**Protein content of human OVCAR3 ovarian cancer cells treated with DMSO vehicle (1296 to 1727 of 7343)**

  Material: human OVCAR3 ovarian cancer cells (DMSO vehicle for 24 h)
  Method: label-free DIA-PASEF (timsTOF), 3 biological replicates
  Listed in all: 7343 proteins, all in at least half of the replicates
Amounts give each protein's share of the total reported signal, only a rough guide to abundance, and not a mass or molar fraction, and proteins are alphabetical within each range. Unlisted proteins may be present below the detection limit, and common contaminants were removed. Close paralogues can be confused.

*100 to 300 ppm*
Aladin (AAAS) [Q9NRG9]; Acyl-coenzyme A thioesterase 2, mitochondrial (ACOT2) [P49753]; Cytosolic acyl coenzyme A thioester hydrolase (ACOT7) [O00154]; Peroxisomal acyl-coenzyme A oxidase 3 (ACOX3) [O15254]; Long-chain-fatty-acid--CoA ligase 4 (ACSL4) [O60488]; Acyl-CoA synthetase short-chain family member 3, mitochondrial (ACSS3) [Q9H6R3]; Alpha-centractin (ACTR1A) [P61163]; Actin-related protein 3 (ACTR3) [P61158]; ADP-dependent glucokinase (ADPGK) [Q9BRR6]; A-kinase anchor protein 12 (AKAP12) [Q02952]; 4-trimethylaminobutyraldehyde dehydrogenase (ALDH9A1) [P49189]; GDP-Man:Man(3)GlcNAc(2)-PP-Dol alpha-1,2-mannosyltransferase (ALG11) [Q2TAA5]; Dolichyl pyrophosphate Man9GlcNAc2 alpha-1,3-glucosyltransferase (ALG6) [Q9Y672]; Annexin A6 (ANXA6) [P08133]; Annexin A7 (ANXA7) [P20073]; AP-2 complex subunit alpha-1 (AP2A1) [O95782]; AP-2 complex subunit mu (AP2M1) [Q96CW1]; MICOS complex subunit MIC26 (APOO) [Q9BUR5].
ADP-ribosylation factor 4 (ARF4) [P18085]; ADP-ribosylation factor-like protein 8A (ARL8A) [Q96BM9]; ADP-ribosylation factor-like protein 8B (ARL8B) [Q9NVJ2]; Set1/Ash2 histone methyltransferase complex subunit ASH2 (ASH2L) [Q9UBL3]; ATPase family AAA domain-containing protein 3B (ATAD3B) [Q5T9A4]; Atlastin-2 (ATL2) [Q8NHH9]; Sodium/potassium-transporting ATPase subunit alpha-2 (ATP1A2) [P50993]; V-type proton ATPase subunit S1 (ATP6AP1) [Q15904]; Renin receptor (ATP6AP2) [O75787]; V-type proton ATPase subunit d 1 (ATP6V0D1) [P61421]; V-type proton ATPase subunit B, brain isoform (ATP6V1B2) [P21281]; Lipid droplet-regulating VLDL assembly factor AUP1 (AUP1) [Q9Y679]; Bcl2-associated agonist of cell death (BAD) [Q92934]; BAR/IMD domain-containing adapter protein 2-like 1 (BAIAP2L1) [Q9UHR4]; 2-oxoisovalerate dehydrogenase subunit alpha, mitochondrial (BCKDHA) [P12694]; Transcription factor TFIIIB component B'' homolog (BDP1) [A6H8Y1]; Protein bicaudal D homolog 1 (BICD1) [Q96G01]; BolA-like protein 2 (BOLA2) [Q9H3K6].
Bromodomain-containing protein 4 (BRD4) [O60885]; eIF5-mimic protein 2 (BZW1) [Q7L1Q6]; Calcium/calmodulin-dependent protein kinase type II subunit gamma (CAMK2G) [Q13555]; Calmodulin-regulated spectrin-associated protein 1 (CAMSAP1) [Q5T5Y3]; Cullin-associated NEDD8-dissociated protein 1 (CAND1) [Q86VP6]; Adenylyl cyclase-associated protein 1 (CAP1) [Q01518]; Calpain small subunit 1 (CAPNS1) [P04632]; F-actin-capping protein subunit alpha-2 (CAPZA2) [P47755]; F-actin-capping protein subunit beta (CAPZB) [P47756]; Coiled-coil domain-containing protein 12 (CCDC12) [Q8WUD4]; Mitochondrial potassium channel (CCDC51) [Q96ER9]; Coiled-coil domain-containing protein 86 (CCDC86) [Q9H6F5]; Cyclin-T1 (CCNT1) [O60563]; CD59 glycoprotein (CD59) [P13987]; CD81 antigen (CD81) [P60033]; Hsp90 co-chaperone Cdc37 (CDC37) [Q16543]; Pre-mRNA-processing factor 17 (CDC40) [O60508]; Borealin (CDCA8) [Q53HL2].
Cyclin-dependent kinase 1 (CDK1) [P06493]; CDK5 regulatory subunit-associated protein 3 (CDK5RAP3) [Q96JB5]; CDKN2AIP N-terminal-like protein (CDKN2AIPNL) [Q96HQ2]; Ceramide synthase 4 (CERS4) [Q9HA82]; Ceramide synthase 6 (CERS6) [Q6ZMG9]; Chromodomain-helicase-DNA-binding protein 1 (CHD1) [O14646]; Chitinase domain-containing protein 1 (CHID1) [Q9BWS9]; Probable cytosolic iron-sulfur protein assembly protein CIAO1 (CIAO1) [O76071]; Calcium and integrin-binding protein 1 (CIB1) [Q99828]; CDGSH iron-sulfur domain-containing protein 2 (CISD2) [Q8N5K1]; Chloride intracellular channel protein 1 (CLIC1) [O00299]; Methylosome subunit pICln (CLNS1A) [P54105]; Mitochondrial disaggregase (CLPB) [Q9H078]; Clusterin (CLU) [P10909]; CCHC-type zinc finger nucleic acid binding protein (CNBP) [P62633]; Cytochrome c oxidase assembly factor 4 homolog, mitochondrial (COA4) [Q9NYJ1]; Coatomer subunit epsilon (COPE) [O14579]; Coatomer subunit gamma-1 (COPG1) [Q9Y678].
COP9 signalosome complex subunit 2 (COPS2) [P61201]; Coatomer subunit zeta-1 (COPZ1) [P61923]; Coronin-1B (CORO1B) [Q9BR76]; Copine-1 (CPNE1) [Q99829]; Cleavage and polyadenylation specificity factor subunit 1 (CPSF1) [Q10570]; Carnitine O-palmitoyltransferase 2, mitochondrial (CPT2) [P23786]; Transcriptional repressor CTCF (CTCF) [P49711]; Cullin-4B (CUL4B) [Q13620]; Cytoplasmic FMR1-interacting protein 1 (CYFIP1) [Q7L576]; Small ribosomal subunit protein mS29 (DAP3) [P51398]; Acyl-CoA-binding protein (DBI) [P07108]; DDB1- and CUL4-associated factor 13 (DCAF13) [Q9NV06]; D-dopachrome decarboxylase (DDT) [P30046]; ATP-dependent DNA helicase DDX31 (DDX31) [Q9H8H2]; ATP-dependent RNA helicase DDX42 (DDX42) [Q86XP3]; Probable ATP-dependent RNA helicase DDX52 (DDX52) [Q9Y2R4]; Dehydrogenase/reductase SDR family member 2, mitochondrial (DHRS2) [Q13268]; Dehydrogenase/reductase SDR family member 7 (DHRS7) [Q9Y394].
Dehydrogenase/reductase SDR family member 7B (DHRS7B) [Q6IAN0]; 2-oxoadipate dehydrogenase complex component E1 (DHTKD1) [Q96HY7]; Disks large homolog 1 (DLG1) [Q12959]; DnaJ homolog subfamily A member 2 (DNAJA2) [O60884]; Dynamin-1-like protein (DNM1L) [O00429]; Dolichol-phosphate mannosyltransferase subunit 3 (DPM3) [Q9P2X0]; Developmentally-regulated GTP-binding protein 1 (DRG1) [Q9Y295]; Destrin (DSTN) [P60981]; Deoxyuridine 5'-triphosphate nucleotidohydrolase, mitochondrial (DUT) [P33316]; Elongation factor 1-alpha 2 (EEF1A2) [Q05639]; Peroxisomal bifunctional enzyme (EHHADH) [Q08426]; Etoposide-induced protein 2.4 homolog (EI24) [O14681]; Eukaryotic translation initiation factor 1 (EIF1) [P41567]; Interferon-induced, double-stranded RNA-activated protein kinase (EIF2AK2) [P19525]; Eukaryotic translation initiation factor 2 subunit 2 (EIF2S2) [P20042]; Eukaryotic translation initiation factor 3 subunit B (EIF3B) [P55884]; Eukaryotic translation initiation factor 3 subunit G (EIF3G) [O75821]; Eukaryotic translation initiation factor 3 subunit J (EIF3J) [O75822].
Eukaryotic translation initiation factor 3 subunit L (EIF3L) [Q9Y262]; Eukaryotic translation initiation factor 4E (EIF4E) [P06730]; Eukaryotic translation initiation factor 5B (EIF5B) [O60841]; Elongin-B (ELOB) [Q15370]; Endoplasmic reticulum membrane protein complex subunit 7 (EMC7) [Q9NPA0]; Emerin (EMD) [P50402]; Protein enabled homolog (ENAH) [Q8N8S7]; E1A-binding protein p400 (EP400) [Q96L91]; Ephrin type-B receptor 3 (EPHB3) [P54753]; Epoxide hydrolase 4 (EPHX4) [Q8IUS5]; Endoplasmic reticulum-Golgi intermediate compartment protein 3 (ERGIC3) [Q9Y282]; Extended synaptotagmin-2 (ESYT2) [A0FGR8]; Eukaryotic peptide chain release factor subunit 1 (ETF1) [P62495]; RNA-binding protein EWS (EWSR1) [Q01844]; Constitutive coactivator of PPAR-gamma-like protein 1 (FAM120A) [Q9NZB2]; Protein FAM136A (FAM136A) [Q96C01]; NADPH:adrenodoxin oxidoreductase, mitochondrial (FDXR) [P22570]; Ferrochelatase, mitochondrial (FECH) [P22830].
Flap endonuclease 1 (FEN1) [P39748]; Mitochondrial fission 1 protein (FIS1) [Q9Y3D6]; Peptidyl-prolyl cis-trans isomerase FKBP8 (FKBP8) [Q14318]; FUN14 domain-containing protein 2 (FUNDC2) [Q9BWH2]; Alpha-(1,6)-fucosyltransferase (FUT8) [Q9BYC5]; N-acetylgalactosaminyltransferase 7 (GALNT7) [Q86SF2]; Glycine--tRNA ligase (GARS1) [P41250]; Lysosomal acid glucosylceramidase (GBA1) [P04062]; Stalled ribosome sensor GCN1 (GCN1) [Q92616]; Ribosome-releasing factor 2, mitochondrial (GFM2) [Q969S9]; Gamma-glutamyl hydrolase (GGH) [Q92820]; Alpha-galactosidase A (GLA) [P06280]; Glutaredoxin-related protein 5, mitochondrial (GLRX5) [Q86SX6]; Guanine nucleotide-binding protein G(s) subunit alpha isoforms XLas (GNAS) [Q5JWF2]; Guanine nucleotide-binding protein-like 3 (GNL3) [Q9BVP2]; Golgin subfamily A member 2 (GOLGA2) [Q08379]; Aspartate aminotransferase, cytoplasmic (GOT1) [P17174]; GPI-anchor transamidase component GPAA1 (GPAA1) [O43292].
Protein GPR107 (GPR107) [Q5VW38]; G-rich sequence factor 1 (GRSF1) [Q12849]; Glutathione S-transferase kappa 1 (GSTK1) [Q9Y2Q3]; GTP-binding protein 10 (GTPBP10) [A4D1E9]; Histone H1.2 (H1-2) [P16403]; HCLS1-associated protein X-1 (HAX1) [O00165]; Hepatoma-derived growth factor-related protein 2 (HDGFL2) [Q7Z4V5]; Beta-hexosaminidase subunit alpha (HEXA) [P06865]; Non-histone chromosomal protein HMG-17 (HMGN2) [P05204]; Heterogeneous nuclear ribonucleoprotein H2 (HNRNPH2) [P55795]; Protein Hook homolog 1 (HOOK1) [Q9UJC3]; Heat shock 70 kDa protein 13 (HSPA13) [P48723]; E3 ubiquitin-protein ligase HUWE1 (HUWE1) [Q7Z6Z7]; Insulin-degrading enzyme (IDE) [P14735]; Isocitrate dehydrogenase [NAD] subunit gamma, mitochondrial (IDH3G) [P51553]; Insulin-like growth factor 2 mRNA-binding protein 2 (IGF2BP2) [Q9Y6M1]; Protein Red (IK) [Q13123]; U3 small nucleolar ribonucleoprotein protein IMP3 (IMP3) [Q9NV31].
Integrator complex subunit 3 (INTS3) [Q68E01]; Integrator complex subunit 9 (INTS9) [Q9NV88]; 3-ketodihydrosphingosine reductase (KDSR) [Q06136]; Uncharacterized protein KIAA2013 (KIAA2013) [Q8IYS2]; Chromosome-associated kinesin KIF4A (KIF4A) [O95239]; Histone-lysine N-methyltransferase 2D (KMT2D) [O14686]; Importin subunit alpha-5 (KPNA1) [P52294]; Neural cell adhesion molecule L1 (L1CAM) [P32004]; L-2-hydroxyglutarate dehydrogenase, mitochondrial (L2HGDH) [Q9H9P8]; Laminin subunit gamma-1 (LAMC1) [P11047]; Ragulator complex protein LAMTOR1 (LAMTOR1) [Q6IAA8]; Ragulator complex protein LAMTOR3 (LAMTOR3) [Q9UHA4]; Ribosomal biogenesis protein LAS1L (LAS1L) [Q9Y4W2]; Galectin-1 (LGALS1) [P09382]; LIM domain and actin-binding protein 1 (LIMA1) [Q9UHB6]; LIX1-like protein (LIX1L) [Q8IVB5]; Protein LLP homolog (LLPH) [Q9BRT6]; VIP36-like protein (LMAN2L) [Q9H0V9].
Leucine-rich repeat-containing protein 47 (LRRC47) [Q8N1G4]; Volume-regulated anion channel subunit LRRC8D (LRRC8D) [Q7L1W4]; Protein LSM12 (LSM12) [Q3MHD2]; U6 snRNA-associated Sm-like protein LSm2 (LSM2) [Q9Y333]; Cell growth-regulating nucleolar protein (LYAR) [Q9NX58]; Complex III assembly factor LYRM7 (LYRM7) [Q5U5X0]; Cation-dependent mannose-6-phosphate receptor (M6PR) [P20645]; ADP-ribose glycohydrolase MACROD1 (MACROD1) [Q9BQ69]; Dolichyl-diphosphooligosaccharide--protein glycosyltransferase subunit MAGT1 (MAGT1) [Q9H0U3]; Alpha-mannosidase 2 (MAN2A1) [Q16706]; E3 ubiquitin-protein ligase MARCHF5 (MARCHF5) [Q9NX47]; S-adenosylmethionine synthase isoform type-2 (MAT2A) [P31153]; Midasin (MDN1) [Q9NU22]; NADP-dependent malic enzyme (ME1) [P48163]; Mesoderm-specific transcript homolog protein (MEST) [Q5EB52]; Methionine aminopeptidase 1 (METAP1) [P53582]; Microfibrillar-associated protein 1 (MFAP1) [P55081]; Mitofusin-1 (MFN1) [Q8IWA4].
Melanoma inhibitory activity protein 2 (MIA2) [Q96PC5]; Transport and Golgi organization protein 1 homolog (MIA3) [Q5JRA6]; Mitochondrial intermediate peptidase (MIPEP) [Q99797]; Protein MIS12 homolog (MIS12) [Q9H081]; Mannose-P-dolichol utilization defect 1 protein (MPDU1) [O75352]; M-phase phosphoprotein 8 (MPHOSPH8) [Q99549]; Large ribosomal subunit protein uL15m (MRPL15) [Q9P015]; Large ribosomal subunit protein uL2m (MRPL2) [Q5T653]; Large ribosomal subunit protein uL22m (MRPL22) [Q9NWU5]; Large ribosomal subunit protein bL28m (MRPL28) [Q13084]; Large ribosomal subunit protein mL44 (MRPL44) [Q9H9J2]; Large ribosomal subunit protein mL46 (MRPL46) [Q9H2W6]; Large ribosomal subunit protein bL9m (MRPL9) [Q9BYD2]; Small ribosomal subunit protein uS14m (MRPS14) [O60783]; Small ribosomal subunit protein uS17m (MRPS17) [Q9Y2R5]; Small ribosomal subunit protein mS27 (MRPS27) [Q92552]; Large ribosomal subunit protein mL65 (MRPS30) [Q9NP92]; Small ribosomal subunit protein uS7m (MRPS7) [Q9Y2R9].
Small ribosomal subunit protein uS9m (MRPS9) [P82933]; Metastasis-associated protein MTA1 (MTA1) [Q13330]; S-methyl-5'-thioadenosine phosphorylase (MTAP) [Q13126]; Protein LYRIC (MTDH) [Q86UE4]; C-1-tetrahydrofolate synthase, cytoplasmic (MTHFD1) [P11586]; Monofunctional C1-tetrahydrofolate synthase, mitochondrial (MTHFD1L) [Q6UB35]; Exosome RNA helicase MTR4 (MTREX) [P42285]; Microtubule-associated tumor suppressor 1 (MTUS1) [Q9ULD2]; MYG1 exonuclease (MYG1) [Q9HB07]; Unconventional myosin-Ic (MYO1C) [O00159]; Unconventional myosin-VI (MYO6) [Q9UM54]; N-alpha-acetyltransferase 10 (NAA10) [P41227]; N-alpha-acetyltransferase 15, NatA auxiliary subunit (NAA15) [Q9BXJ9]; Alpha-soluble NSF attachment protein (NAPA) [P54920]; NAD(P)H-hydrate epimerase (NAXE) [Q8NCW5]; Nck-associated protein 1 (NCKAP1) [Q9Y2A7]; NADH dehydrogenase [ubiquinone] 1 alpha subcomplex subunit 6 (NDUFA6) [P56556]; NADH dehydrogenase [ubiquinone] 1 alpha subcomplex assembly factor 2 (NDUFAF2) [Q8N183].
NADH dehydrogenase [ubiquinone] 1 alpha subcomplex assembly factor 4 (NDUFAF4) [Q9P032]; NADH dehydrogenase [ubiquinone] 1 beta subcomplex subunit 1 (NDUFB1) [O75438]; NADH dehydrogenase [ubiquinone] 1 beta subcomplex subunit 9 (NDUFB9) [Q9Y6M9]; NADH dehydrogenase [ubiquinone] iron-sulfur protein 6, mitochondrial (NDUFS6) [O75380]; NADH dehydrogenase [ubiquinone] flavoprotein 2, mitochondrial (NDUFV2) [P19404]; Ubiquitin-like protein NEDD8 (NEDD8) [Q15843]; NIF3-like protein 1 (NIF3L1) [Q9GZT8]; Protein NipSnap homolog 2 (NIPSNAP2) [O75323]; Protein NipSnap homolog 3A (NIPSNAP3A) [Q9UFN0]; 60S ribosomal export protein NMD3 (NMD3) [Q96D46]; Nucleolar complex protein 3 homolog (NOC3L) [Q8WTT2]; Nucleolar protein 6 (NOL6) [Q9H6R4]; Nucleolar protein 14 (NOP14) [P78316]; NPC intracellular cholesterol transporter 2 (NPC2) [P61916]; Puromycin-sensitive aminopeptidase (NPEPPS) [P55786]; Atrial natriuretic peptide receptor 3 (NPR3) [P17342]; Histone-lysine N-methyltransferase NSD2 (NSD2) [O96028]; Nucleobindin-2 (NUCB2) [P80303].
NudC domain-containing protein 1 (NUDCD1) [Q96RS6]; Nuclear pore complex protein Nup50 (NUP50) [Q9UKX7]; Nucleolar and spindle-associated protein 1 (NUSAP1) [Q9BXS6]; Nuclear valosin-containing protein-like (NVL) [O15381]; Nuclear RNA export factor 1 (NXF1) [Q9UBU9]; Protein odr-4 homolog (ODR4) [Q5SWX8]; Prolyl 4-hydroxylase subunit alpha-1 (P4HA1) [P13674]; Partitioning defective 6 homolog beta (PARD6B) [Q9BYG5]; Presenilin-associated rhomboid-like protein, mitochondrial (PARL) [Q9H300]; Pre-B-cell leukemia transcription factor-interacting protein 1 (PBXIP1) [Q96AQ6]; Phosphoenolpyruvate carboxykinase [GTP], mitochondrial (PCK2) [Q16822]; 28 kDa heat- and acid-stable phosphoprotein (PDAP1) [Q13442]; Programmed cell death protein 6 (PDCD6) [O75340]; Programmed cell death 6-interacting protein (PDCD6IP) [Q8WUM4]; Sister chromatid cohesion protein PDS5 homolog B (PDS5B) [Q9NTI5]; Peroxisomal membrane protein PEX14 (PEX14) [O75381]; Serine/threonine-protein phosphatase PGAM5, mitochondrial (PGAM5) [Q96HS1]; PH-interacting protein (PHIP) [Q8WWQ0].
Phosphatidylinositol 4-phosphate 3-kinase C2 domain-containing subunit alpha (PIK3C2A) [O00443]; Procollagen-lysine,2-oxoglutarate 5-dioxygenase 2 (PLOD2) [O00469]; Pleiotropic regulator 1 (PLRG1) [O43660]; Podocalyxin (PODXL) [O00592]; GDP-fucose protein O-fucosyltransferase 1 (POFUT1) [Q9H488]; Polymerase delta-interacting protein 3 (POLDIP3) [Q9BY77]; DNA-directed RNA polymerase II subunit RPB1 (POLR2A) [P24928]; DNA-directed RNA polymerase II subunit RPB2 (POLR2B) [P30876]; Periphilin-1 (PPHLN1) [Q8NEY8]; Peptidyl-prolyl cis-trans isomerase C (PPIC) [P45877]; Peptidyl-prolyl cis-trans isomerase E (PPIE) [Q9UNP9]; Peptidyl-prolyl cis-trans isomerase G (PPIG) [Q13427]; Protoporphyrinogen oxidase (PPOX) [P50336]; Serine/threonine-protein phosphatase 1 regulatory subunit 10 (PPP1R10) [Q96QC0]; Serine/threonine-protein phosphatase 4 catalytic subunit (PPP4C) [P60510]; Serine/threonine-protein phosphatase 6 catalytic subunit (PPP6C) [O00743]; Peroxiredoxin-2 (PRDX2) [P32119]; Serine/threonine-protein kinase PRP4 homolog (PRP4K) [Q13523].
Pre-mRNA-splicing factor 38A (PRPF38A) [Q8NAV1]; Protein PRRC2C (PRRC2C) [Q9Y520]; Peroxiredoxin-like 2A (PRXL2A) [Q9BRX8]; Prosaposin (PSAP) [P07602]; Proteasome subunit alpha type-2 (PSMA2) [P25787]; Proteasome subunit alpha type-4 (PSMA4) [P25789]; Proteasome subunit beta type-4 (PSMB4) [P28070]; 26S proteasome regulatory subunit 10B (PSMC6) [P62333]; 26S proteasome non-ATPase regulatory subunit 12 (PSMD12) [O00232]; Proteasome activator complex subunit 1 (PSME1) [Q06323]; Polypyrimidine tract-binding protein 3 (PTBP3) [O95758]; Phosphatidylserine synthase 1 (PTDSS1) [P48651]; Prostaglandin E synthase 2 (PTGES2) [Q9H7Z7]; Tyrosine-protein phosphatase non-receptor type 2 (PTPN2) [P17706]; Periodic tryptophan protein 1 homolog (PWP1) [Q13610]; Glycogen phosphorylase, brain form (PYGB) [P11216]; Coiled-coil domain-containing protein R3HCC1L (R3HCC1L) [Q7Z5L2]; Ras-related protein Rab-3D (RAB3D) [O95716].
Rab3 GTPase-activating protein non-catalytic subunit (RAB3GAP2) [Q9H2M9]; Ras-related protein Rab-43 (RAB43) [Q86YS6]; Ras-related protein Rab-9B (RAB9B) [Q9NP90]; UV excision repair protein RAD23 homolog B (RAD23B) [P54727]; Ras-related protein Ral-A (RALA) [P11233]; Ras-related protein Ral-B (RALB) [P11234]; RNA-binding Raly-like protein (RALYL) [Q86SE5]; E3 SUMO-protein ligase RanBP2 (RANBP2) [P49792]; Ras-related protein Rap-2b (RAP2B) [P61225]; RNA-binding protein 12 (RBM12) [Q9NTZ6]; Splicing factor 45 (RBM17) [Q96I25]; RNA binding motif protein, X-linked-like-1 (RBMXL1) [Q96E39]; Replication factor C subunit 4 (RFC4) [P35249]; Man(5)GlcNAc(2)-PP-dolichol translocation protein RFT1 (RFT1) [Q96AA3]; MHC class II regulatory factor RFX1 (RFX1) [P22670]; Mitochondrial Rho GTPase 2 (RHOT2) [Q8IXI1]; E3 ubiquitin-protein ligase RING1 (RING1) [Q06587]; E3 ubiquitin-protein ligase RNF6 (RNF6) [Q9Y252].
Ribulose-phosphate 3-epimerase (RPE) [Q96AT9]; Ras-related GTP-binding protein C (RRAGC) [Q9HB90]; RRP15-like protein (RRP15) [Q9Y3B9]; Ribosomal RNA processing protein 1 homolog B (RRP1B) [Q14684]; Ribosomal RNA-processing protein 7 homolog A (RRP7A) [Q9Y3A4]; Ribosomal RNA-processing protein 8 (RRP8) [O43159]; RING finger and SPRY domain-containing protein 1 (RSPRY1) [Q96DX4]; Small COPII coat GTPase SAR1B (SAR1B) [Q9Y6B6]; Lysosome membrane protein 2 (SCARB2) [Q14108]; Short coiled-coil protein (SCOC) [Q9UIL1]; Syndecan-2 (SDC2) [P34741]; Protein SEC13 homolog (SEC13) [P55735]; Protein transport protein Sec23B (SEC23B) [Q15437]; Protein transport protein Sec24C (SEC24C) [P53992]; Septin-11 (SEPTIN11) [Q9NVA2]; Septin-7 (SEPTIN7) [Q16181]; Splicing factor 3A subunit 2 (SF3A2) [Q15428]; Sideroflexin-3 (SFXN3) [Q9BWM7].
Electrogenic aspartate/glutamate antiporter SLC25A12, mitochondrial (SLC25A12) [O75746]; Sodium bicarbonate cotransporter 3 (SLC4A7) [Q9Y6M7]; SWI/SNF-related matrix-associated actin-dependent regulator of chromatin subfamily B member 1 (SMARCB1) [Q12824]; SWI/SNF-related matrix-associated actin-dependent regulator of chromatin subfamily D member 1 (SMARCD1) [Q96GM5]; SWI/SNF-related matrix-associated actin-dependent regulator of chromatin subfamily D member 2 (SMARCD2) [Q92925]; Structural maintenance of chromosomes protein 2 (SMC2) [O95347]; Essential MCU regulator, mitochondrial (SMDT1) [Q9H4I9]; Small integral membrane protein 12 (SMIM12) [Q96EX1]; Small integral membrane protein 20 (SMIM20) [Q8N5G0]; Synaptosomal-associated protein 23 (SNAP23) [O00161]; Small nuclear ribonucleoprotein F (SNRPF) [P62306]; Kunitz-type protease inhibitor 1 (SPINT1) [O43278]; Serine palmitoyltransferase 2 (SPTLC2) [O15270]; Signal recognition particle subunit SRP72 (SRP72) [O76094]; Serine/arginine repetitive matrix protein 1 (SRRM1) [Q8IYB3]; Alpha-N-acetylgalactosaminide alpha-2,6-sialyltransferase 1 (ST6GALNAC1) [Q9NSC7]; Stromal interaction molecule 1 (STIM1) [Q13586]; Syntaxin-3 (STX3) [Q13277].
Syntaxin-4 (STX4) [Q12846]; Syntaxin-5 (STX5) [Q13190]; Syntaxin-7 (STX7) [O15400]; Succinate--CoA ligase [ADP-forming] subunit beta, mitochondrial (SUCLA2) [Q9P2R7]; Surfeit locus protein 1 (SURF1) [Q15526]; Translational activator of cytochrome c oxidase 1 (TACO1) [Q9BSH4]; Transaldolase (TALDO1) [P37837]; Protein TANC1 (TANC1) [Q9C0D5]; Antigen peptide transporter 2 (TAP2) [Q03519]; Tubulin-specific chaperone E (TBCE) [Q15813]; Transducin beta-like protein 2 (TBL2) [Q9Y4P3]; FAST kinase domain-containing protein 4 (TBRG4) [Q969Z0]; Transcription elongation regulator 1 (TCERG1) [O14776]; Tudor and KH domain-containing protein (TDRKH) [Q9Y2W6]; Testis-expressed protein 10 (TEX10) [Q9NXF1]; Trans-Golgi network integral membrane protein 2 (TGOLN2) [O43493]; Protein THEM6 (THEM6) [Q8WUY1]; Threonine synthase-like 1 (THNSL1) [Q8IYQ7].
THO complex subunit 5 (THOC5) [Q13769]; THO complex subunit 6 (THOC6) [Q86W42]; Mitochondrial import inner membrane translocase subunit Tim29 (TIMM29) [Q9BSF4]; TLC domain-containing protein 1 (TLCD1) [Q96CP7]; Transmembrane and coiled-coil domain protein 3 (TMCC3) [Q9ULS5]; Transmembrane emp24 domain-containing protein 3 (TMED3) [Q9Y3Q3]; Transmembrane protein 126A (TMEM126A) [Q9H061]; Putative divalent cation/proton antiporter TMEM165 (TMEM165) [Q9HC07]; Sigma intracellular receptor 2 (TMEM97) [Q5BJF2]; Tropomodulin-3 (TMOD3) [Q9NYL9]; Thiol S-methyltransferase TMT1A (TMT1A) [Q9H8H3]; Protein disulfide-isomerase TMX3 (TMX3) [Q96JJ7]; Transportin-1 (TNPO1) [Q92973]; Torsin-1A (TOR1A) [O14656]; Thyrotropin-releasing hormone-degrading ectoenzyme (TRHDE) [Q9UKU6]; E3 ubiquitin-protein ligase TRIP12 (TRIP12) [Q14669]; Transformation/transcription domain-associated protein (TRRAP) [Q9Y4A5]; Tetratricopeptide repeat protein 1 (TTC1) [Q99614].
Twinfilin-1 (TWF1) [Q12792]; Thioredoxin, mitochondrial (TXN2) [Q99757]; Thioredoxin-like protein 1 (TXNL1) [O43396]; Thioredoxin reductase 2, mitochondrial (TXNRD2) [Q9NNW7]; UBX domain-containing protein 4 (UBXN4) [Q92575]; UTP--glucose-1-phosphate uridylyltransferase (UGP2) [Q16851]; E3 ubiquitin-protein ligase UHRF1 (UHRF1) [Q96T88]; Uridine 5'-monophosphate synthase (UMPS) [P11172]; Regulator of nonsense transcripts 1 (UPF1) [Q92900]; Nucleolar pre-ribosomal-associated protein 1 (URB1) [O60287]; General vesicular transport factor p115 (USO1) [O60763]; Ubiquitin carboxyl-terminal hydrolase 1 (USP1) [O94782]; Ubiquitin carboxyl-terminal hydrolase 10 (USP10) [Q14694]; Ubiquitin carboxyl-terminal hydrolase 5 (USP5) [P45974]; Ubiquitin carboxyl-terminal hydrolase 7 (USP7) [Q93009]; U3 small nucleolar RNA-associated protein 14 homolog A (UTP14A) [Q9BVJ6]; Utrophin (UTRN) [P46939]; Vesicle-associated membrane protein 3 (VAMP3) [Q15836].
Valine--tRNA ligase (VARS1) [P26640]; Synaptic vesicle membrane protein VAT-1 homolog (VAT1) [Q99536]; Vascular cell adhesion protein 1 (VCAM1) [P19320]; Vacuolar protein sorting-associated protein 29 (VPS29) [Q9UBQ0]; Vacuolar protein sorting-associated protein 35 (VPS35) [Q96QK1]; WD repeat-containing protein 82 (WDR82) [Q6UXN9]; Pre-mRNA-splicing factor SYF1 (XAB2) [Q9HCS7]; Protein YIF1A (YIF1A) [O95070]; YLP motif-containing protein 1 (YLPM1) [P49750]; 14-3-3 protein eta (YWHAH) [Q04917]; Transcriptional repressor protein YY1 (YY1) [P25490]; Zinc finger and BTB domain-containing protein 7A (ZBTB7A) [O95365]; Palmitoyltransferase ZDHHC13 (ZDHHC13) [Q8IUH4]; Zinc finger protein 280C (ZNF280C) [Q8ND82]; DBIRD complex subunit ZNF326 (ZNF326) [Q5BKZ1]; Zinc finger protein 512 (ZNF512) [Q96ME7]; Zinc finger protein 609 (ZNF609) [O15014]; Zinc finger protein 638 (ZNF638) [Q14966].